# asd – Aspartate-semialdehyde dehydrogenase, Pseudomonas putida

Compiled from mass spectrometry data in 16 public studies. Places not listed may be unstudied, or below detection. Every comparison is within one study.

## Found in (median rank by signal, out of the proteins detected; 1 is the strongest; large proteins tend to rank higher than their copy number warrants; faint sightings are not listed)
• cultured cells — rank 290 of 2000 (15 studies, middle half 250 to 330)

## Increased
• 2-aminoethylphosphonate as sole phosphorus source vs low phosphate, in membrane-enriched fraction of cultured Pseudomonas putida BIRD-1 ΔaepXVW mutant cells: 4.1× (n=3)
• CRISPRi PP_0814+PP_0815+PP_1506 vs control strain, in Pseudomonas putida KT2440 CRISPRi strains engineered for isoprenol production: 1.6× (n=3)
• 30 mM NaF vs no NaF in PP_3125 deletion, in Pseudomonas putida KT2440 cells in early exponential growth: 1.8× (n=3)
• 0.2 mM NaF vs no NaF in crcB deletion, in Pseudomonas putida KT2440 cells in early exponential growth: 2× (n=3)

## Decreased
• 48 h vs 8 h in deepwell plates, in Pseudomonas putida KT2440 engineered strain 2595: 1.5× (n=3)